Glucose-methanol-choline oxidoreductase (ZMO1285), Zymomonas mobilis

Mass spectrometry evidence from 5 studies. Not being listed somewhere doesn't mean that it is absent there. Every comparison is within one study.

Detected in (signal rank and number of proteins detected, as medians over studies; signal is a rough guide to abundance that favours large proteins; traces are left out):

* cultured cells — #700 of 1500 (5 studies, 520 to 850)

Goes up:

* cell pellets of Zymomonas mobilis ZM4 expressing Caulobacter crescentus glycosyl hydrolase GH3; cellobiose-adapted growth vs glucose growth: 2.3× (n=3)
* cell pellets of Zymomonas mobilis ZM4 expressing Caulobacter crescentus glycosyl hydrolase GH3; sucrose-adapted growth vs glucose growth: 2.1× (n=3)
* extracellular fraction (culture supernatant) of Zymomonas mobilis ZM4 expressing Caulobacter crescentus glycosyl hydrolase GH3; cellobiose-adapted growth vs glucose growth: 2.9× (n=3)
* extracellular fraction (culture supernatant) of Zymomonas mobilis ZM4 expressing Caulobacter crescentus glycosyl hydrolase GH3; sucrose-adapted growth vs glucose growth: 2.8× (n=3)
* anaerobic minimal-medium cultures of Zymomonas mobilis ZM4 grown on glucose; 6 h vs first sample during ammonium-limited shift to N2 fixation: 1.6× (n=3)

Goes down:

* Zymomonas mobilis ZM4 cultures grown anaerobically; 25% hydrolysate vs minimal medium: 1.8× (n=3)
* Zymomonas mobilis ZM4 cultures grown anaerobically; 50% hydrolysate vs minimal medium: 2.4× (n=3)
* Zymomonas mobilis ZM4 cultures grown anaerobically; 100% hydrolysate vs minimal medium: 2× (n=3)